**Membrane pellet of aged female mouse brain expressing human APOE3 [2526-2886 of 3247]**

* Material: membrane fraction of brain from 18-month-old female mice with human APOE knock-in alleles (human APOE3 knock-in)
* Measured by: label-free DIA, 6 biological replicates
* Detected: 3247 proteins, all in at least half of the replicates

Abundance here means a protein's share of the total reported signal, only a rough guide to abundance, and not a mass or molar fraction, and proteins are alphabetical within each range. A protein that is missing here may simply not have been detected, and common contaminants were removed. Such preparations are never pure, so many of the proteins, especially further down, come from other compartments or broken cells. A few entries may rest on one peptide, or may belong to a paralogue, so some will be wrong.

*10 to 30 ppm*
gene	protein_id	name	usual_location
Aarsd1	Q3THG9	Alanyl-tRNA editing protein Aarsd1	cytoplasm
Abcb11	Q9QY30	Bile salt export pump	apical cell membrane and recycling endosome membrane
Abcb4	P21440	Phosphatidylcholine translocator ABCB4	cell membrane and apical cell membrane
Abcf1	Q6P542	ATP-binding cassette sub-family F member 1	cytoplasm and nucleus
Abcf2	Q99LE6	ATP-binding cassette sub-family F member 2	
Abl2	Q4JIM5	Tyrosine-protein kinase ABL2	cytoplasm and cytoskeleton
Acad8	Q9D7B6	Isobutyryl-CoA dehydrogenase, mitochondrial	mitochondrion
Acox3	Q9EPL9	Peroxisomal acyl-coenzyme A oxidase 3	peroxisome
Acp1	Q9D358	Low molecular weight phosphotyrosine protein phosphatase	cytoplasm
Adarb1	Q91ZS8	Double-stranded RNA-specific editase 1	nucleus and nucleolus
Adcy3	Q8VHH7	Adenylate cyclase type 3	cell membrane and cell projection
Adgrb2	Q8CGM1	Adhesion G protein-coupled receptor B2	cell membrane and secreted
Adgrb3	Q80ZF8	Adhesion G protein-coupled receptor B3	cell membrane
Adk	P55264	Adenosine kinase	nucleus and cytoplasm
Adsl	P54822	Adenylosuccinate lyase	
Agfg2	Q80WC7	Arf-GAP domain and FG repeat-containing protein 2	
Agpat4	Q8K4X7	1-acyl-sn-glycerol-3-phosphate acyltransferase delta	endoplasmic reticulum
Aimp1	P31230	Aminoacyl tRNA synthase complex-interacting multifunctional protein 1	nucleus and cytoplasm
Aimp2	Q8R010	Aminoacyl tRNA synthase complex-interacting multifunctional protein 2	cytoplasm and cytosol
Akap7	Q7TN79	A-kinase anchor protein 7 isoform gamma	nucleus and cytoplasm
Angel2	Q8K1C0	Protein angel homolog 2	
Ankib1	Q6ZPS6	Ankyrin repeat and IBR domain-containing protein 1	
Ankrd13d	Q6PD24	Ankyrin repeat domain-containing protein 13D	cell membrane and late endosome
Ankrd63	A2ARS0	Ankyrin repeat domain-containing protein 63	
Apbb1	Q9QXJ1	Amyloid beta precursor protein binding family B member 1	cell membrane and cytoplasm
Arfip2	Q8K221	Arfaptin-2	Golgi
Arhgap23	Q69ZH9	Rho GTPase-activating protein 23	
Arhgef12	Q8R4H2	Rho guanine nucleotide exchange factor 12	cytoplasm and membrane
Asap2	Q7SIG6	Arf-GAP with SH3 domain, ANK repeat and PH domain-containing protein 2	cytoplasm and Golgi
Asph	Q8BSY0	Aspartyl/asparaginyl beta-hydroxylase	endoplasmic reticulum and sarcoplasmic reticulum membrane
Asxl3	Q8C4A5	Putative Polycomb group protein ASXL3	nucleus
Atcay	Q8BHE3	Caytaxin	cell projection and axon
Atg2b	Q80XK6	Autophagy-related protein 2 homolog B	preautophagosomal structure membrane and lipid droplet
Atl3	Q91YH5	Atlastin-3	endoplasmic reticulum
Avl9	Q80U56	Late secretory pathway protein AVL9 homolog	recycling endosome and membrane
Bag2	Q91YN9	BAG family molecular chaperone regulator 2	
Baiap3	Q80TT2	BAI1-associated protein 3	cytoplasm and cytosol
Bcl2l1	Q64373	Bcl-2-like protein 1	mitochondrion and nucleus
Bola1	Q9D8S9	BolA-like protein 1	mitochondrion
Bpnt2	Q80V26	Golgi-resident adenosine 3',5'-bisphosphate 3'-phosphatase	Golgi
Cacnb1	Q8R3Z5	Voltage-dependent L-type calcium channel subunit beta-1	cell membrane and sarcolemma
Camkk2	Q8C078	Calcium/calmodulin-dependent protein kinase kinase 2	nucleus and cytoplasm
Camsap2	Q8C1B1	Calmodulin-regulated spectrin-associated protein 2	cytoplasm and cytoskeleton
Ccdc47	Q9D024	PAT complex subunit CCDC47	endoplasmic reticulum and rough endoplasmic reticulum membrane
Ccdc51	Q3URS9	Mitochondrial potassium channel	mitochondrion
Ccdc90b	Q8C3X2	Coiled-coil domain-containing protein 90B, mitochondrial	mitochondrion
Cd38	P56528	ADP-ribosyl cyclase/cyclic ADP-ribose hydrolase 1	membrane
Cdc42ep1	Q91W92	Cdc42 effector protein 1	endomembrane system and cytoplasm
Cers1	P27545	Ceramide synthase 1	endoplasmic reticulum
Chil3	O35744	Chitinase-like protein 3	secreted and rough endoplasmic reticulum lumen
Chmp5	Q9D7S9	Charged multivesicular body protein 5	cytoplasm and cytosol
Clcn3	P51791	H(+)/Cl(-) exchange transporter 3	cytoplasmic vesicle and secretory vesicle membrane
Cldn10	Q9Z0S6	Claudin-10	cell junction and tight junction
Clint1	Q99KN9	Clathrin interactor 1	cytoplasm and perinuclear region
Clip1	Q922J3	CAP-Gly domain-containing linker protein 1	cytoplasm and cytoskeleton
Col12a1	Q60847	Collagen alpha-1(XII) chain	secreted and extracellular space
Col6a1	Q04857	Collagen alpha-1(VI) chain	secreted and extracellular space
Col6a2	Q02788	Collagen alpha-2(VI) chain	secreted and extracellular space
Commd3	Q63829	COMM domain-containing protein 3	cytoplasm and nucleus
Copb2	O55029	Coatomer subunit beta'	cytoplasm and cytosol
Cope	O89079	Coatomer subunit epsilon	cytoplasm and Golgi
Copg2	Q9QXK3	Coatomer subunit gamma-2	cytoplasm and cytosol
Coq3	Q8BMS4	Ubiquinone biosynthesis O-methyltransferase, mitochondrial	mitochondrion
Coq5	Q9CXI0	2-methoxy-6-polyprenyl-1,4-benzoquinol methylase, mitochondrial	mitochondrion
Coq7	P97478	NADPH-dependent 3-demethoxyubiquinone 3-hydroxylase, mitochondrial	mitochondrion
Cox7a2l	Q61387	Cytochrome c oxidase subunit 7A2-like, mitochondrial	mitochondrion
Cpeb3	Q7TN99	Cytoplasmic polyadenylation element-binding protein 3	cytoplasm and nucleus
Cpm	Q80V42	Carboxypeptidase M	cell membrane
Cpsf2	O35218	Cleavage and polyadenylation specificity factor subunit 2	nucleus
Cpt1a	P97742	Carnitine O-palmitoyltransferase 1, liver isoform	mitochondrion
Cracr2a	Q3UP38	EF-hand calcium-binding domain-containing protein 4B	cytoplasm and cytoskeleton
Crip2	Q9DCT8	Cysteine-rich protein 2	
Cryzl1	Q921W4	Quinone oxidoreductase-like protein 1	early endosome
Csnk1e	Q9JMK2	Casein kinase I isoform epsilon	cytoplasm and nucleus
Ctif	Q6PEE2	CBP80/20-dependent translation initiation factor	cytoplasm and perinuclear region
Ctnna3	Q65CL1	Catenin alpha-3	cytoplasm and cytoskeleton
Cyld	Q80TQ2	Ubiquitin carboxyl-terminal hydrolase CYLD	cytoplasm and perinuclear region
Cyp2d11	P24457	Cytochrome P450 2D11	endoplasmic reticulum and microsome membrane
Cyp2s1	Q9DBX6	Cytochrome P450 2S1	endoplasmic reticulum and microsome membrane
Dao	P18894	D-amino-acid oxidase	peroxisome and cytoplasm
Ddrgk1	Q80WW9	DDRGK domain-containing protein 1	endoplasmic reticulum
Dgkh	D3YXJ0	Diacylglycerol kinase eta	cytoplasm and cell membrane
Dguok	Q9QX60	Deoxyguanosine kinase, mitochondrial	mitochondrion and cytoplasm
Dhx30	Q99PU8	ATP-dependent RNA helicase DHX30	cytoplasm and mitochondrion
Dmwd	Q08274	Dystrophia myotonica WD repeat-containing protein	cytoplasm and nucleus
Dnah8	Q91XQ0	Dynein axonemal heavy chain 8	cytoplasm and cytoskeleton
Dnaja4	Q9JMC3	DnaJ homolog subfamily A member 4	membrane
Dnajb12	Q9QYI4	DnaJ homolog subfamily B member 12	endoplasmic reticulum and nucleus
Dpp3	Q99KK7	Dipeptidyl peptidase 3	cytoplasm and cytosol
Drg2	Q9QXB9	Developmentally-regulated GTP-binding protein 2	nucleus and cytoplasm
Dtd2	Q8BHA3	D-aminoacyl-tRNA deacylase 2	cytoplasm
Dynll1	P63168	Dynein light chain 1, cytoplasmic	cytoplasm and cytoskeleton
Ecsit	Q9QZH6	Evolutionarily conserved signaling intermediate in Toll pathway, mitochondrial	cytoplasm and nucleus
Edf1	Q9JMG1	Endothelial differentiation-related factor 1	cytoplasm and nucleus
Efr3a	Q8BG67	Protein EFR3 homolog A	cell membrane and cytoplasm
Eif2s2	Q99L45	Eukaryotic translation initiation factor 2 subunit 2	cytoplasm and cytosol
Eif3b	Q8JZQ9	Eukaryotic translation initiation factor 3 subunit B	cytoplasm and stress granule
Eif3e	P60229	Eukaryotic translation initiation factor 3 subunit E	cytoplasm and nucleus
Eif3g	Q9Z1D1	Eukaryotic translation initiation factor 3 subunit G	cytoplasm and nucleus
Eif3h	Q91WK2	Eukaryotic translation initiation factor 3 subunit H	cytoplasm
Eif3j2	Q66JS6	Eukaryotic translation initiation factor 3 subunit J-B	cytoplasm
Eloc	P83940	Elongin-C	nucleus
Emc7	Q9EP72	Endoplasmic reticulum membrane protein complex subunit 7	endoplasmic reticulum
Emc8	O70378	ER membrane protein complex subunit 8	endoplasmic reticulum
Enah	Q03173	Protein enabled homolog	cytoplasm and cytoskeleton
Ephb1	Q8CBF3	Ephrin type-B receptor 1	cell membrane and early endosome membrane
Ephx2	P34914	Bifunctional epoxide hydrolase 2	cytoplasm and peroxisome
Ero1a	Q8R180	ERO1-like protein alpha	endoplasmic reticulum and Golgi
Evl	P70429	Ena/VASP-like protein	cytoplasm and cytoskeleton
Exd2	Q8VEG4	Exonuclease 3'-5' domain-containing protein 2	mitochondrion and nucleus
Exoc8	Q6PGF7	Exocyst complex component 8	cytoplasm and perinuclear region
Fdxr	Q61578	NADPH:adrenodoxin oxidoreductase, mitochondrial	mitochondrion
Fgf1	P61148	Fibroblast growth factor 1	secreted and cytoplasm
Fibp	Q9JI19	Acidic fibroblast growth factor intracellular-binding protein	nucleus and endomembrane system
Fkbp4	P30416	Peptidyl-prolyl cis-trans isomerase FKBP4	cytoplasm and cytosol
Fmo1	P50285	Flavin-containing monooxygenase 1	endoplasmic reticulum
Fn3krp	Q8K274	Ketosamine-3-kinase	
Fsd1	Q7TPM6	Fibronectin type III and SPRY domain-containing protein 1	cytoplasm and cytoskeleton
G3bp1	P97855	Ras GTPase-activating protein-binding protein 1	cytoplasm and cytosol
Gga3	Q8BMI3	ADP-ribosylation factor-binding protein GGA3	Golgi and endosome membrane
Glb1	P23780	Beta-galactosidase	lysosome
Glipr2	Q9CYL5	Golgi-associated plant pathogenesis-related protein 1	Golgi
Gls2	Q571F8	Glutaminase liver isoform, mitochondrial	mitochondrion
Gmpr	Q9DCZ1	GMP reductase 1	
Gmps	Q3THK7	GMP synthase [glutamine-hydrolyzing]	cytoplasm and cytosol
Gna12	P27600	Guanine nucleotide-binding protein subunit alpha-12	cell membrane and lateral cell membrane
Gng7	Q61016	Guanine nucleotide-binding protein G(I)/G(S)/G(O) subunit gamma-7	cell membrane
Golga7	Q91W53	Golgin subfamily A member 7	Golgi
Golm2	Q6P2L7	Protein GOLM2	membrane
H3c2	P84228	Histone H3.2	nucleus and chromosome
Hacl1	Q9QXE0	2-hydroxyacyl-CoA lyase 1	peroxisome
Higd1a	Q9JLR9	HIG1 domain family member 1A, mitochondrial	mitochondrion
Hnrnpf	Q9Z2X1	Heterogeneous nuclear ribonucleoprotein F	nucleus and nucleoplasm
Hnrnpll	Q921F4	Heterogeneous nuclear ribonucleoprotein L-like	
Hsd11b1	P50172	11-beta-hydroxysteroid dehydrogenase 1	endoplasmic reticulum
Impact	O55091	Protein IMPACT	cytoplasm
Ipo11	Q8K2V6	Importin-11	cytoplasm and nucleus
Ipo4	Q8VI75	Importin-4	cytoplasm and nucleus
Kars1	Q99MN1	Lysine--tRNA ligase	cytoplasm and cytosol
Katnb1	Q8BG40	Katanin p80 WD40 repeat-containing subunit B1	cytoplasm and cytoskeleton
Kazn	Q69ZS8	Kazrin	cell junction and nucleus
Kcmf1	Q80UY2	E3 ubiquitin-protein ligase KCMF1	cytoplasm and late endosome
Kcna4	Q61423	Potassium voltage-gated channel subfamily A member 4	cell membrane and cell projection
Kctd8	Q50H33	BTB/POZ domain-containing protein KCTD8	presynaptic cell membrane and postsynaptic cell membrane
Kiaa1549	Q68FD9	UPF0606 protein KIAA1549	membrane and cell projection
Kifbp	Q6ZPU9	KIF-binding protein	cytoplasm and cytoskeleton
Kndc1	Q0KK55	Kinase non-catalytic C-lobe domain-containing protein 1	cell projection and dendrite
Kpna4	O35343	Importin subunit alpha-3	cytoplasm and nucleus
Lama1	P19137	Laminin subunit alpha-1	secreted and extracellular space
Lamtor3	O88653	Ragulator complex protein LAMTOR3	late endosome membrane
Larp1	Q6ZQ58	La-related protein 1	cytoplasm and cytoplasmic granule
Lgalsl	Q8VED9	Galectin-related protein	
Limch1	Q3UH68	LIM and calponin homology domains-containing protein 1	cytoplasm and cytoskeleton
Lmtk3	Q5XJV6	Serine/threonine-protein kinase LMTK3	membrane and cell projection
Lrrc40	Q9CRC8	Leucine-rich repeat-containing protein 40	
Lrrc47	Q505F5	Leucine-rich repeat-containing protein 47	
Lrrc75a	Q7TSF4	Leucine-rich repeat-containing protein 75A	
Lrrc8c	Q8R502	Volume-regulated anion channel subunit LRRC8C	cell membrane and endoplasmic reticulum
Lrrtm1	Q8K377	Leucine-rich repeat transmembrane neuronal protein 1	cell membrane and postsynaptic cell membrane
Lsm4	Q9QXA5	U6 snRNA-associated Sm-like protein LSm4	nucleus
Luc7l3	Q5SUF2	Luc7-like protein 3	nucleus
Luzp1	Q8R4U7	Leucine zipper protein 1	cytoplasm and cytoskeleton
Lypla2	Q9WTL7	Acyl-protein thioesterase 2	cytoplasm
Lyrm7	Q9DA03	Complex III assembly factor LYRM7	mitochondrion
Man2c1	Q91W89	Alpha-mannosidase 2C1	cytoplasm
Manf	Q9CXI5	Mesencephalic astrocyte-derived neurotrophic factor	secreted and endoplasmic reticulum
Map2k7	Q8CE90	Dual specificity mitogen-activated protein kinase kinase 7	nucleus and cytoplasm
Map4k2	Q61161	Mitogen-activated protein kinase kinase kinase kinase 2	cytoplasm and basolateral cell membrane
Map7	O88735	Ensconsin	cytoplasm and perinuclear region
Mapre1	Q61166	Microtubule-associated protein RP/EB family member 1	cytoplasm and cytoskeleton
Mark3	Q03141	MAP/microtubule affinity-regulating kinase 3	cell membrane and cell projection
Mast1	Q9R1L5	Microtubule-associated serine/threonine-protein kinase 1	cell membrane and cytoplasm
Mat2a	Q3THS6	S-adenosylmethionine synthase isoform type-2	
Mavs	Q8VCF0	Mitochondrial antiviral-signaling protein	mitochondrion and peroxisome
Mcts2	Q9CQ21	Malignant T-cell-amplified sequence 2	cytoplasm
Micu1	Q8VCX5	Calcium uptake protein 1, mitochondrial	mitochondrion
Mif	P34884	Macrophage migration inhibitory factor	secreted and cytoplasm
Miga1	Q4QQM5	Mitoguardin 1	mitochondrion
Mlycd	Q99J39	Malonyl-CoA decarboxylase, mitochondrial	cytoplasm and mitochondrion
Mmgt1	Q8K273	ER membrane protein complex subunit 5	endoplasmic reticulum and Golgi
Mon2	Q80TL7	Protein MON2 homolog	early endosome membrane
Mrpl22	Q8BU88	Large ribosomal subunit protein uL22m	mitochondrion
Mrpl23	O35972	Large ribosomal subunit protein uL23m	mitochondrion
Mrpl50	Q8VDT9	Large ribosomal subunit protein mL50	mitochondrion
Mrps35	Q8BJZ4	Small ribosomal subunit protein mS35	mitochondrion
Mrtfb	P59759	Myocardin-related transcription factor B	nucleus
Msi2	Q920Q6	RNA-binding protein Musashi homolog 2	cytoplasm
Mterf2	Q8BKY8	Transcription termination factor 2, mitochondrial	mitochondrion
Mtres1	Q9CQF4	Mitochondrial transcription rescue factor 1	mitochondrion
Nae1	Q8VBW6	NEDD8-activating enzyme E1 regulatory subunit	cell membrane
Nav1	Q8CH77	Neuron navigator 1	cytoplasm and cytoskeleton
Ninj1	O70131	Ninjurin-1	cell membrane and synaptic cell membrane
Nipsnap3b	Q9CQE1	Protein NipSnap homolog 3B	cytoplasm and cytosol
Nit1	Q8VDK1	Deaminated glutathione amidase	mitochondrion and cytoplasm
Nploc4	P60670	Nuclear protein localization protein 4 homolog	cytoplasm and cytosol
Nudc	O35685	Nuclear migration protein nudC	cytoplasm and cytoskeleton
Numb	Q9QZS3	Protein numb homolog	cell membrane and endosome membrane
Nxf1	Q99JX7	Nuclear RNA export factor 1	nucleus and nucleoplasm
Osbpl10	S4R1M9	Oxysterol-binding protein-related protein 10	cytoplasm and cytoskeleton
Osbpl1a	Q91XL9	Oxysterol-binding protein-related protein 1	late endosome
Otud6b	Q8K2H2	Deubiquitinase OTUD6B	
Otud7b	B2RUR8	OTU domain-containing protein 7B	cytoplasm and nucleus
P2rx7	Q9Z1M0	P2X purinoceptor 7	cell membrane
Pacs2	Q3V3Q7	Phosphofurin acidic cluster sorting protein 2	endoplasmic reticulum and mitochondrion
Pacsin3	Q99JB8	Protein kinase C and casein kinase II substrate protein 3	cytoplasm and cell membrane
Pag1	Q3U1F9	Phosphoprotein associated with glycosphingolipid-enriched microdomains 1	cell membrane
Pak5	Q8C015	Serine/threonine-protein kinase PAK 5	mitochondrion and cytoplasm
Pals1	Q9JLB2	Protein PALS1	Golgi and cell membrane
Pde4d	Q01063	3',5'-cyclic-AMP phosphodiesterase 4D	cytoplasm and membrane
Pde8b	E9Q4S1	High affinity cAMP-specific and IBMX-insensitive 3',5'-cyclic phosphodiesterase 8B	
Pds5b	Q4VA53	Sister chromatid cohesion protein PDS5 homolog B	nucleus
Pdzd11	Q9CZG9	PDZ domain-containing protein 11	cytoplasm and cell junction
Pdzd8	B9EJ80	PDZ domain-containing protein 8	endoplasmic reticulum
Pex14	Q9R0A0	Peroxisomal membrane protein PEX14	peroxisome
Pigk	Q9CXY9	GPI-anchor transamidase	endoplasmic reticulum
Pip4k2b	Q80XI4	Phosphatidylinositol 5-phosphate 4-kinase type-2 beta	endoplasmic reticulum and cell membrane
Pisd	Q8BSF4	Phosphatidylserine decarboxylase proenzyme, mitochondrial	mitochondrion and cytoplasm
Pitrm1	Q8K411	Presequence protease, mitochondrial	mitochondrion
Plcxd3	Q8BLJ3	PI-PLC X domain-containing protein 3	cytoplasm
Plekhh1	Q80TI1	Pleckstrin homology domain-containing family H member 1	
Plin3	Q9DBG5	Perilipin-3	lipid droplet and endosome membrane
Plscr3	Q9JIZ9	Phospholipid scramblase 3	mitochondrion and nucleus
Plxnc1	Q9QZC2	Plexin-C1	membrane
Poglut1	Q8BYB9	Protein O-glucosyltransferase 1	endoplasmic reticulum
Pon2	Q62086	Serum paraoxonase/arylesterase 2	membrane
Ppp2r2c	Q8BG02	Serine/threonine-protein phosphatase 2A 55 kDa regulatory subunit B gamma isoform	
Ppp2r5a	Q6PD03	Serine/threonine-protein phosphatase 2A 56 kDa regulatory subunit alpha isoform	cytoplasm and nucleus
Ppp5c	Q60676	Serine/threonine-protein phosphatase 5	nucleus and cytoplasm
Ppp6r2	Q8R3Q2	Serine/threonine-protein phosphatase 6 regulatory subunit 2	cytoplasm
Ppp6r3	Q922D4	Serine/threonine-protein phosphatase 6 regulatory subunit 3	cytoplasm and nucleus
Pptc7	Q6NVE9	Protein phosphatase PTC7 homolog	mitochondrion
Preb	Q9WUQ2	Guanine nucleotide-exchange factor SEC12	endoplasmic reticulum and nucleus
Prrc2a	Q7TSC1	Protein PRRC2A	cytoplasm and nucleus
Psme2	P97372	Proteasome activator complex subunit 2	
Ptms	Q9D0J8	Parathymosin	
Ptpn11	P35235	Tyrosine-protein phosphatase non-receptor type 11	cytoplasm
Ptpn23	Q6PB44	Tyrosine-protein phosphatase non-receptor type 23	nucleus and cytoplasm
Q8R092	Q8R092	Protein C1orf43 homolog	membrane and Golgi
Q9CYS6	Q9CYS6	Uncharacterized protein C2orf72 homolog	
Rab15	Q8K386	Ras-related protein Rab-15	cell membrane
Rab24	P35290	Ras-related protein Rab-24	cytoplasm and cytosol
Rab2b	P59279	Ras-related protein Rab-2B	cell membrane and endoplasmic reticulum
Rab3gap1	Q80UJ7	Rab3 GTPase-activating protein catalytic subunit	cytoplasm and endoplasmic reticulum
Rabgef1	Q9JM13	Rab5 GDP/GTP exchange factor	cytoplasm and early endosome
Rabl6	Q5U3K5	Rab-like protein 6	nucleus and cytoplasm
Ralgapa1	Q6GYP7	Ral GTPase-activating protein subunit alpha-1	cytoplasm and nucleus
Rap1gap	A2ALS5	Rap1 GTPase-activating protein 1	Golgi
Rasa3	Q60790	Ras GTPase-activating protein 3	
Rbfox1	Q9JJ43	RNA binding protein fox-1 homolog 1	nucleus and cytoplasm
Rbfox3	Q8BIF2	RNA binding protein fox-1 homolog 3	nucleus and cytoplasm
Rgs14	P97492	Regulator of G-protein signaling 14	nucleus and pml body
Rheb	Q921J2	GTP-binding protein Rheb	endomembrane system and lysosome
Rin1	Q921Q7	Ras and Rab interactor 1	cytoplasm and membrane
Rnf214	Q8BFU3	RING finger protein 214	
Rnh1	Q91VI7	Ribonuclease inhibitor	cytoplasm and nucleus
Rps12	P63323	Small ribosomal subunit protein eS12	nucleus and nucleolus
Rps15	P62843	Small ribosomal subunit protein uS19	cytoplasm
Rps27	Q6ZWU9	Small ribosomal subunit protein eS27	cytoplasm and nucleus
Rsl1d1	Q8BVY0	Ribosomal L1 domain-containing protein 1	nucleus and nucleolus
Rundc3a	O08576	RUN domain-containing protein 3A	
Rusf1	Q91W34	RUS family member 1	membrane
S100a11	P50543	Protein S100-A11	cytoplasm and nucleus
Sarm1	Q6PDS3	NAD(+) hydrolase SARM1	cytoplasm and cell projection
Scn4a	Q9ER60	Sodium channel protein type 4 subunit alpha	cell membrane
Scn8a	Q9WTU3	Sodium channel protein type 8 subunit alpha	cell membrane and cell projection
Sco1	Q5SUC9	Protein SCO1 homolog, mitochondrial	mitochondrion
Scrib	Q80U72	Protein scribble homolog	cell membrane and cell junction
Scrn3	Q3TMH2	Secernin-3	
Sdc3	Q64519	Syndecan-3	cell membrane
Sec11c	Q9D8V7	Signal peptidase complex catalytic subunit SEC11C	endoplasmic reticulum
Sec61a1	P61620	Protein transport protein Sec61 subunit alpha isoform 1	endoplasmic reticulum
Seh1l	Q8R2U0	Nucleoporin SEH1	chromosome and centromere
Selenof	Q9ERR7	Selenoprotein F	endoplasmic reticulum
Selenom	Q8VHC3	Selenoprotein M	cytoplasm and perinuclear region
Sema4d	O09126	Semaphorin-4D	cell membrane
Serinc5	Q8BHJ6	Serine incorporator 5	cell membrane
Serpine2	Q07235	Glia-derived nexin	secreted and extracellular space
Serpinh1	P19324	Serpin H1	endoplasmic reticulum
Sf3a1	Q8K4Z5	Splicing factor 3A subunit 1	nucleus
Sf3a2	Q62203	Splicing factor 3A subunit 2	nucleus
Sf3b4	Q8QZY9	Splicing factor 3B subunit 4	nucleus
Sgta	Q8BJU0	Small glutamine-rich tetratricopeptide repeat-containing protein alpha	cytoplasm and nucleus
Skic8	Q9ERF3	Superkiller complex protein 8	nucleus and cytoplasm
Slc20a2	Q80UP8	Sodium-dependent phosphate transporter 2	cell membrane and apical cell membrane
Slc25a20	Q9Z2Z6	Mitochondrial carnitine/acylcarnitine carrier protein	mitochondrion
Slc25a32	Q8BMG8	Solute carrier family 25 member 32	mitochondrion
Slc25a33	Q3TZX3	Solute carrier family 25 member 33	mitochondrion
Slc39a7	Q31125	Zinc transporter SLC39A7	endoplasmic reticulum and Golgi
Slc4a7	Q8BTY2	Sodium bicarbonate cotransporter 3	basolateral cell membrane and apical cell membrane
Slc9a6	A1L3P4	Sodium/hydrogen exchanger 6	endosome membrane and recycling endosome membrane
Slirp	Q9D8T7	SRA stem-loop-interacting RNA-binding protein, mitochondrial	mitochondrion and nucleus
Smarca5	Q91ZW3	SWI/SNF-related matrix-associated actin-dependent regulator of chromatin subfamily A member 5	nucleus and chromosome
Sncg	Q9Z0F7	Gamma-synuclein	cytoplasm and perinuclear region
Snrpa	Q62189	U1 small nuclear ribonucleoprotein A	nucleus
Snw1	Q9CSN1	SNW domain-containing protein 1	nucleus
Snx2	Q9CWK8	Sorting nexin-2	early endosome membrane and cell projection
Snx5	Q9D8U8	Sorting nexin-5	endosome and early endosome
Spart	Q8R1X6	Spartin	cytoplasm and midbody
Spire1	Q52KF3	Protein spire homolog 1	cytoplasm and cytoskeleton
Spred1	Q924S8	Sprouty-related, EVH1 domain-containing protein 1	cell membrane and membrane
Srp54	P14576	Signal recognition particle subunit SRP54	nucleus and cytoplasm
Srp68	Q8BMA6	Signal recognition particle subunit SRP68	cytoplasm and nucleus
Srpk2	O54781	SRSF protein kinase 2	cytoplasm and nucleus
Srpra	Q9DBG7	Signal recognition particle receptor subunit alpha	endoplasmic reticulum
Ssrp1	Q08943	FACT complex subunit SSRP1	nucleus and chromosome
Stam	P70297	Signal transducing adapter molecule 1	cytoplasm and early endosome membrane
Strip2	Q8C9H6	Striatin-interacting proteins 2	cytoplasm
Stx18	Q8VDS8	Syntaxin-18	endoplasmic reticulum and Golgi
Stx4	P70452	Syntaxin-4	cell membrane and cell projection
Sult4a1	P63046	Sulfotransferase 4A1	cytoplasm
Sumo2	P61957	Small ubiquitin-related modifier 2	nucleus and pml body
Svop	Q8BFT9	Synaptic vesicle 2-related protein	cytoplasmic vesicle and secretory vesicle
Sypl1	O09117	Synaptophysin-like protein 1	cytoplasmic vesicle membrane and melanosome
Syt6	Q9R0N8	Synaptotagmin-6	cytoplasmic vesicle and secretory vesicle
Tacc1	Q6Y685	Transforming acidic coiled-coil-containing protein 1	cytoplasm and nucleus
Tbk1	Q9WUN2	Serine/threonine-protein kinase TBK1	cytoplasm
Th	P24529	Tyrosine 3-monooxygenase	cytoplasm and perinuclear region
Tial1	P70318	Nucleolysin TIAR	nucleus and cytoplasm
Timm17b	Q9Z0V7	Mitochondrial import inner membrane translocase subunit Tim17-B	mitochondrion
Timm23	Q9WTQ8	Mitochondrial import inner membrane translocase subunit Tim23	mitochondrion
Tiprl	Q8BH58	TIP41-like protein	cytoplasm
Tm9sf2	P58021	Transmembrane 9 superfamily member 2	endosome membrane and Golgi
Tmem109	Q3UBX0	Voltage-gated monoatomic cation channel TMEM109	nucleus and endoplasmic reticulum
Tmem205	Q91XE8	Transmembrane protein 205	membrane
Tmem43	Q9DBS1	Transmembrane protein 43	endoplasmic reticulum and nucleus
Tmem9b	Q9JJR8	Transmembrane protein 9B	lysosome and early endosome membrane
Tmsb4x	P20065	Thymosin beta-4	cytoplasm and cytoskeleton
Tnc	Q80YX1	Tenascin	secreted and extracellular space
Top1	Q04750	DNA topoisomerase 1	nucleus and nucleolus
Trim32	Q8CH72	E3 ubiquitin-protein ligase TRIM32	cytoplasm
Tsnax	Q9QZE7	Translin-associated protein X	cytoplasm and perinuclear region
Ttc9b	Q9D6E4	Tetratricopeptide repeat protein 9B	
Tubgcp3	P58854	Gamma-tubulin complex component 3	cytoplasm and cytoskeleton
Txndc5	Q91W90	Thioredoxin domain-containing protein 5	endoplasmic reticulum
Tyro3	P55144	Tyrosine-protein kinase receptor TYRO3	cell membrane
Ubac2	Q8R1K1	Ubiquitin-associated domain-containing protein 2	endoplasmic reticulum
Ube2m	P61082	NEDD8-conjugating enzyme Ubc12	
Ubl4a	P21126	Ubiquitin-like protein 4A	cytoplasm and cytosol
Ubqln4	Q99NB8	Ubiquilin-4	nucleus and cytoplasm
Ubtf	P25976	Nucleolar transcription factor 1	nucleus and nucleolus
Uchl4	P58321	Ubiquitin carboxyl-terminal hydrolase isozyme L4	cytoplasm
Ugt8	Q64676	2-hydroxyacylsphingosine 1-beta-galactosyltransferase	membrane and endoplasmic reticulum
Uqcc1	Q9CWU6	Ubiquinol-cytochrome c reductase complex assembly factor 1	mitochondrion and cytoplasmic vesicle
Usp39	Q3TIX9	Ubiquitin carboxyl-terminal hydrolase 39	nucleus
Usp9y	F8VPU6	Ubiquitin carboxyl-terminal hydrolase 9Y	
Vbp1	P61759	Prefoldin subunit 3	cytoplasm and nucleus
Vcam1	P29533	Vascular cell adhesion protein 1	cell membrane and secreted
Vipas39	Q8BGQ1	Spermatogenesis-defective protein 39 homolog	cytoplasm and cytoplasmic vesicle
Vps11	Q91W86	Vacuolar protein sorting-associated protein 11 homolog	late endosome membrane and lysosome
Vps35l	Q8BWQ6	VPS35 endosomal protein-sorting factor-like	membrane and endosome
Vps8	Q0P5W1	Vacuolar protein sorting-associated protein 8 homolog	
Vti1a	O89116	Vesicle transport through interaction with t-SNAREs homolog 1A	Golgi
Vwa5a	Q99KC8	von Willebrand factor A domain-containing protein 5A	
Wdfy3	Q6VNB8	WD repeat and FYVE domain-containing protein 3	nucleus and cytoplasm
Wwox	Q91WL8	WW domain-containing oxidoreductase	cytoplasm and nucleus
Ybx1	P62960	Y-box-binding protein 1	cytoplasm and nucleus
Yes1	Q04736	Tyrosine-protein kinase Yes	cell membrane and cytoplasm
Zfyve1	Q810J8	Zinc finger FYVE domain-containing protein 1	Golgi and endoplasmic reticulum
Znf326	O88291	DBIRD complex subunit ZNF326	nucleus
Znf512	Q69Z99	Zinc finger protein 512	nucleus
Zzef1	Q5SSH7	Zinc finger ZZ-type and EF-hand domain-containing protein 1	